**Chlamydomonas reinhardtii DPA1 (LL-diaminopimelate aminotransferase)**

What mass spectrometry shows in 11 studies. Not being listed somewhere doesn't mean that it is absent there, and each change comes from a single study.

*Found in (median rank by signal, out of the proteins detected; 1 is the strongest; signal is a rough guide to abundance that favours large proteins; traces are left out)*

* cultured cells | #330 of 1900 (9 studies, middle half 290 to 350)

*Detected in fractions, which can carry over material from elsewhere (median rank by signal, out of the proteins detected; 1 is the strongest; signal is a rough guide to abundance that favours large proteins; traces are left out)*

* cultured cells, culture medium | #94 of 690 (1 study)

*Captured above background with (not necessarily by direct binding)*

* HA-tagged uL5 pull-down (chloramphenicol) vs untagged control pull-down — anti-HA pull-downs from Chlamydomonas reinhardtii cells — 11x (n=3)
* HA-tagged uS3 pull-down (chloramphenicol) vs wild-type untagged control pull-down — anti-HA pull-downs from Chlamydomonas reinhardtii cells — 18x (n=3)